Caenorhabditis elegans sqv-6, Xylosyltransferase sqv-6

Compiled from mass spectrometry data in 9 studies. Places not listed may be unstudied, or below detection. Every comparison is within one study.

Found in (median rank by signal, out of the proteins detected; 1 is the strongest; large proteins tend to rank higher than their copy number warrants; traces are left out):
L4 larva — rank 370 of 6000 (1 study)
whole organism — rank 2300 of 4500 (1 study)
whole animal — rank 3300 of 5500 (2 studies, 2700 to 3900)
young adult — rank 3300 of 4900 (1 study)
whole body — rank 3500 of 5200 (2 studies, 3400 to 3600)

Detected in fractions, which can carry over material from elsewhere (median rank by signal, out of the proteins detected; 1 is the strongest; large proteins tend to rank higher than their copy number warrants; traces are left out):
L4 larva, mitochondria — rank 1000 of 5900 (1 study)

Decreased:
whole L1 larvae of Caenorhabditis elegans (wild type N2); UV-B (60 mJ/cm2, 6 h) vs mock treatment: 2.2x (n=5)
whole L1 larvae of Caenorhabditis elegans lin-52(n771) mutants; UV-B (60 mJ/cm2, 6 h) vs mock treatment: 2.4x (n=5)
insoluble protein aggregates from Caenorhabditis elegans; day 6 vs day 0, wild type: quantified only in wt D0 (n=3)